**Uroplakin-1b (UPK1B), Homo sapiens**

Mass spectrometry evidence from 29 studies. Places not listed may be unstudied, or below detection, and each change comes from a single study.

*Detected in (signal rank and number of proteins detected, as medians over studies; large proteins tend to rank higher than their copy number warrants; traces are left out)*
amnion  rank 84 of 2100 (1 study)
organotypic epidermis  rank 1600 of 6700 (1 study)
ocular surface  rank 980 of 1600 (1 study)
amniotic fluid cells  rank 1200 of 2200 (2 studies, 1100 to 1300)
H226 cells  rank 1500 of 3100 (1 study)
tear fluid  rank 1500 of 2400 (3 studies, 1200 to 1600)
urinary bladder  rank 2300 of 4600 (1 study)
nasal epithelium ALI culture  rank 2300 of 4300 (1 study)
nasal epithelium ALI culture (Homo sapiens with Severe acute respiratory syndrome coronavirus 2)  rank 2300 of 4300 (1 study)
PANC-1 cells  rank 3600 of 8600 (1 study)
NCI-H1568 cells  rank 3700 of 7200 (1 study)
A549-ACE2 cells  rank 3700 of 6300 (1 study)
A549-ACE2 cells (Homo sapiens with Severe acute respiratory syndrome coronavirus 2)  rank 4100 of 6300 (1 study)
A549 cells  rank 4400 of 7300 (2 studies, 3200 to 5500)
Huh7 cells  rank 4600 of 7400 (1 study)
placenta barrier model  rank 4800 of 7200 (1 study)

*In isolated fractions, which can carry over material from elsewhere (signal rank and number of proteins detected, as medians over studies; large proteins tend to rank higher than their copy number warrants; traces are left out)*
urine, extracellular vesicles  rank 430 of 2300 (2 studies, 240 to 620)
amniotic fluid, extracellular vesicles  rank 690 of 3400 (3 studies, 110 to 1200)
ascites, extracellular vesicles  rank 720 of 2900 (1 study)

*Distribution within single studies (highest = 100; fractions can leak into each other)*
CAL-51 cells 100, HCC1143 cells 17, HCC38 cells 10, SUM149PT cells 9, down to T47D cells 7

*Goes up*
term vs second trimester gestation — extracellular vesicles isolated from human amniotic fluid — 3.4× (n=6)
day 17 of differentiation vs day 0 — human induced pluripotent stem cells differentiated into keratinocytes in culture — quantified only in Day 17 (n=5)
squamous cell carcinoma vs adenocarcinoma — early-stage non-small cell lung cancer tumours — 2.1× (n=32)
PRLX-93936 (500 nM, 10 h) vs DMSO — human PANC-1 pancreatic cancer cells — 1.6× (n=3)

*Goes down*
influenza A virus infection (18 h) vs mock — human A549 cells — quantified only in mock (n=3)
ancestral SARS-CoV-2 (3 days) vs UV-inactivated ancestral virus — human Calu-3 lung adenocarcinoma cells — 1.5× (n=3)
ancestral SARS-CoV-2 (3 days) vs not infected — human Calu-3 lung adenocarcinoma cells — 1.6× (n=3)
alpha variant SARS-CoV-2 (3 days) vs not infected — human Calu-3 lung adenocarcinoma cells — 1.4× (n=3)
passage 0 vs day 17 of differentiation — human induced pluripotent stem cells differentiated into keratinocytes in culture — quantified only in Day 17 (n=5)
RMC-7977 (24 h) vs DMSO — human PANC-1 pancreatic cancer cells — 2× (n=3)
RMC-7977 (168 h) vs DMSO — human PANC-1 pancreatic cancer cells — 5.1× (n=3)